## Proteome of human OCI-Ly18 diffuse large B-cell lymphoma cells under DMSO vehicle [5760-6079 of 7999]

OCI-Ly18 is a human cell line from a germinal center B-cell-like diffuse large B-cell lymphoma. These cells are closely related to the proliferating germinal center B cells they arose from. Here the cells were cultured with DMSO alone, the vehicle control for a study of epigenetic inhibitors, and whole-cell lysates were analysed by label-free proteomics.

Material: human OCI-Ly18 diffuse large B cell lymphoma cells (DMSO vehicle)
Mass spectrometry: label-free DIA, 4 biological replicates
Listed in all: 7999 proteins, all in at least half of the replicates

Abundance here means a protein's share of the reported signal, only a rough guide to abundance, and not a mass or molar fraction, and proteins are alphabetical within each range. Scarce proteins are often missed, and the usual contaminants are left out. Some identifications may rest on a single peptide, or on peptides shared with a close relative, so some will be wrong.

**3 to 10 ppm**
ABHD17B
ABHD5
ACAP3
ACOX1
ADA2
ADAM22
ALAD
ALG10/ALG10B
ALMS1
AMFR
AMMECR1/AMMECR1L
ANKRD27
ANKS1A
ANO10
AP1S2
ARHGAP11A
ARL8A
ARNT
ARPP21
AS3MT
ASB3
ASB6
ATG16L1
ATP11C
ATPAF2
AUTS2
B3GALT6
BAG3
BBS1
BCAR1
BCL9
BCOR
BICRA
BLOC1S2
BOLA3
BSPRY
C15orf40
C2orf68
C2orf69
C3orf38
CASTOR2
CCDC138
CCDC85B
CD46
CD58
CD82
CD99L2
CDC25B
CDC34
CDCA3
CDKN3
CENPQ
CEP63
CFAP410
CFAP97
CHD7
CHST14
CIAO3
CKAP2L
CLN3
COQ10A
COQ8B
CORO2A
COX11
CPD
CRADD
CRIPT
CTDSP1
DCAF4
DEF6
DENND6A
DGKE
DIPK2A
DMAC2
DMRT1
DNMT3A/DNMT3B
DROSHA
DTX2
DYNC2H1
DYNC2I2
E2F2/E2F3
EDEM1
EDRF1
EHBP1
ELP5
EVL
FAM120C
FASTKD1
FBRSL1
FCSK
FER
FGFR1OP2
FHL3
FLCN
FN1
FSD1
FYCO1
GCAT
GDE1
GDPGP1
GJC1
GLIPR2
GLT8D1
GOLT1B
GORAB
GRPEL2
HASPIN
HDAC3
HDAC4
HDAC9
HECA
HLA-DOA
HLA-H
HPS6
HSF2
ID3
IL1RAP
INTS15
ITFG2
KCT2
KDM2B
KDM4A
KDM8
KHNYN
KLHL7
KMO
LCMT2
LDAF1
LMNA
LMO4
LPP
LRIG1
LRRC41
LRRN1
LUM
LXN
MAD2L1BP
MAFK
MAN1A2
MAP2K5
MAPKBP1
MEAK7
MED19
MED22
METTL17
MIER1
MINDY4
MLX
MOB4
MOCS2
MPP1
MRPL32
MRPL35
MSANTD2
MTM1
MTX3
MYCBP
NAA38
NAXD
NDRG4
NDUFAB1
NEIL1
NPRL3
NR2C1
NR2C2AP
NR3C1
NTHL1
NUDT4
NUGGC
OGFOD3
OXSM
PAG1
PALD1
PDE4B
PDE4DIP
PDK1/PDK2
PDK2
PDSS2
PEX2
PGS1
PHC1
PHC3
PI15
PIGN
PIGO
PIGU
PIK3C2A
PIK3CG
PLA2G15
PNISR
PNPLA2
POC1A
POGLUT2
POLR3K
POMK
PPP3CB
PPTC7
PRDM2
PRELID1
PRKAR1B
PRNP
PROSER1
PSD3
PTOV1
QSER1
QSOX1
RAB3IP
RAD51D
RAD9A
RADX
RALGAPA1
RASA1
RBX1
RFX3
RGS19
RHPN2
RIC1
RLF
RLIM
RP9
RPAP2
RPS6KA4
RPUSD4
RTN1
RUFY3
RYBP
S100A9
SCAMP4
SDCCAG8
SHFL
SHKBP1
SIK3
SLC11A2
SLC12A6
SLC16A10
SLC23A2
SLC25A28
SLC25A44
SLC25A46
SLC29A2
SLC30A6
SLC35F2
SLC39A11
SLC39A3
SLC4A11
SLC8A1
SLX4
SMG5
SMTN
SMYD2
SMYD4
SNAP47
SP1
SP2
SPPL2A
SPPL2B
STARD3
STIM2
SURF2
SUV39H1
TADA1
TAF10
TAF5L
TAF6L
TAF9B
TANC2
TATDN3
TBC1D17
TBCEL
TECPR2
TICRR
TJAP1
TLR9
TM9SF1
TMBIM6
TMEM231
TMEM258
TMEM39B
TMSB4X
TNIP2
TNRC6A/TNRC6C
TPRG1L
TRAPPC6A
TROAP
TRPM7
TSR2
TTYH3
TUBAL3
TWSG1
UBN2
UBR1
UBR3
UNC119
UQCR11
URGCP
URM1
USP37
USP38
VDR
VPS8
WDR19
WDR45
WRN
XRCC3
YAP1
YOD1
YPEL5
YY2
ZBTB9
ZC3H12D
ZCCHC17
ZCCHC2
ZNF121
ZNF280D
ZNF346
ZNF462
ZNF639
ZNF644
ZNF646
ZNF865